**A-kinase anchor protein 1, mitochondrial (Akap1), Rattus norvegicus**

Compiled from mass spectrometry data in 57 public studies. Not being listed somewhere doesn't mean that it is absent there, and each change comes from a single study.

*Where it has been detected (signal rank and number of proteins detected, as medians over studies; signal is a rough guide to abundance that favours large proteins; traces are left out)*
atrial cardiomyocytes; #560 of 4400 (1 study)
left ventricle; #960 of 5400 (1 study)
primitive heart tube; #1300 of 7100 (1 study)
right ventricle; #1200 of 5300 (1 study)
heart left ventricle; #1100 of 3300 (4 studies, 850 to 1600)
left atrium; #1400 of 5600 (1 study)
right atrium; #1400 of 5700 (1 study)
heart ventricle; #880 of 2100 (1 study)
heart; #1200 of 3200 (10 studies, middle half 780 to 1400)
muscle; #800 of 1400 (1 study)
cardiomyocytes; #1300 of 3500 (4 studies, 570 to 2400)
skeletal muscle; #980 of 1700 (1 study)
NR8383 cells; #2100 of 6000 (1 study)
bone marrow mesenchymal stromal cells; #2400 of 7300 (1 study)
lateral septum; #1700 of 3800 (1 study)
liver; #1700 of 3500 (7 studies, 1300 to 2300)
spinal cord; #2300 of 6000 (2 studies, 1300 to 3300)
RCS cells; #1800 of 3400 (1 study)
testis; #1700 of 2900 (3 studies, 1300 to 2800)
nucleus accumbens; #2500 of 5900 (2 studies, 2200 to 2800)
spermatids; #2100 of 4200 (1 study)
heart primordium; #2900 of 7200 (1 study)
kidney tubules; #2600 of 5900 (1 study)
kidney; #2900 of 6200 (4 studies, 1800 to 3600)
submandibular gland; #2500 of 4700 (1 study)
hippocampus; #2900 of 6200 (4 studies, 1600 to 3400)
cerebellar white matter; #2700 of 4900 (1 study)
prostate; #2400 of 3900 (1 study)
cerebellum molecular layer; #2800 of 5100 (1 study)
Sertoli cells; #2700 of 4400 (1 study)
spermatocytes; #2800 of 4300 (1 study)
brain; #3200 of 5500 (2 studies, 1900 to 4400)
cortical neurons; #3000 of 4700 (1 study)
cultured neuronal cells; #3600 of 6300 (1 study)
neurointermediate lobe of pituitary; #4000 of 7000 (1 study)
INS-1E cells; #4900 of 10000 (1 study)
INS-1 cells; #3500 of 5000 (1 study)
frontal cortex; #4100 of 6700 (1 study)
glomerulus; #4100 of 6200 (1 study)

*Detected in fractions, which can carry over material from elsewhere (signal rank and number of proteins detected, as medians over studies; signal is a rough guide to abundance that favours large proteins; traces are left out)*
right ventricle, mitochondria; #650 of 2500 (1 study)
L6 myoblasts, membranes; #1700 of 6200 (1 study)
INS-1E cells, nucleus; #2200 of 9300 (1 study)

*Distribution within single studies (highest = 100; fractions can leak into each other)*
left ventricle 100, right ventricle 73, left atrium 48, right atrium 47
heart 100, skeletal muscle 64, liver 33, testis 26, down to lung 8
fractions of INS-1E cells: nucleus 100, membranes 38, whole 21, cytoplasm 2

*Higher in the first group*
7-day myotubes vs undifferentiated myoblasts [membrane-enriched fraction of rat L6 myoblast cell line differentiated into myotubes]: 1.4x (n=3)

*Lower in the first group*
angiotumoroid (tumor cells plus microvascular fragments) vs tumor cell spheroid [angiotumoroids of primary rat breast tumor cells co-cultured with adipose-derived microvascular fragments in low-attachment culture vs spheroids of primary rat breast tumor cells grown in low-attachment culture]: 2.3x (n=4)
angiotumoroid (tumor cells plus microvascular fragments) vs microvascular fragment spheroid [angiotumoroids of primary rat breast tumor cells co-cultured with adipose-derived microvascular fragments in low-attachment culture vs spheroids of rat adipose-derived microvascular fragments grown in low-attachment culture]: 1.8x (n=4)
Tbx18 transduction vs GFP transduction [neonatal rat ventricular myocytes in culture]: 1.7x (n=5)

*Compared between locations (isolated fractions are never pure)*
cardiac fibroblasts vs cardiomyocytes [Rattus norvegicus]: 2.3x lower (n=3)
cytoplasm vs total lysate [Rattus norvegicus INS-1E cells]: 18x lower (n=3)
nucleus vs total lysate [Rattus norvegicus INS-1E cells]: 4x higher (n=3)
left atrium vs left ventricle [heart tissue of rats]: 1.9x lower (n=3)
skeletal muscle vs liver, both fresh frozen [Rattus norvegicus]: 3.5x higher (n=4)
testis vs liver, both fresh frozen [Rattus norvegicus]: 2.1x higher (n=4)
testis vs kidney [Rattus norvegicus]: 1.7x higher (n=4)

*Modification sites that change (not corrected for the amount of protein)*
S101 phosphorylation (O88884): DNP vs untreated [differentiated rat L6 myotubes]: 2.6x higher (n=4)
S101 phosphorylation (O88884): hyperosmotic stress vs untreated [differentiated rat L6 myotubes]: 1.7x higher (n=3)
S103 phosphorylation (O88884): aripiprazole vs untreated [differentiated rat L6 myotubes]: quantified only in aripiprazole (n=4)
S425 phosphorylation (O88884): DNP vs untreated [differentiated rat L6 myotubes]: 4.2x higher (n=4)
S425 phosphorylation (O88884): hyperosmotic stress vs untreated [differentiated rat L6 myotubes]: 9.1x higher (n=3)